## LOC_Os11g16410 (At3g03330/T21P5_25), Oryza sativa

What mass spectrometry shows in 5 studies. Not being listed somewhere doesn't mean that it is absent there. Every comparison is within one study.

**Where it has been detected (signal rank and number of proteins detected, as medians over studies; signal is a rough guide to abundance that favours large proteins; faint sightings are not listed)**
- leaf	rank 1600 of 7500 (3 studies, 1000 to 4500)
- leaf (Oryza sativa with Magnaporthe oryzae)	rank 1100 of 2300 (1 study)
- seed	rank 2200 of 6000 (1 study)
- shoot (Oryza sativa with Rhizoctonia solani)	rank 2700 of 4300 (1 study)
- shoot	rank 2800 of 4300 (1 study)
- seedling	rank 2900 of 4200 (1 study)

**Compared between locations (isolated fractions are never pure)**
- seed vs leaf [Oryza sativa]: 1.6x lower (n=3)